# Drosophila melanogaster CG17734 RH54117p

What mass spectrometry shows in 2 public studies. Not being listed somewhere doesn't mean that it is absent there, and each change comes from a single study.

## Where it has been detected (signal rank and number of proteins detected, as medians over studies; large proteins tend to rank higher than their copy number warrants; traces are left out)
whole body [no. 1200 of 3100 (1 study)]

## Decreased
salm knockdown vs wild type, in indirect flight muscles of adult Drosophila melanogaster: 5.5× (n=2)

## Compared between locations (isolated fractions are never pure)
jump muscle vs flight muscle, in Drosophila melanogaster: 41× lower (n=2)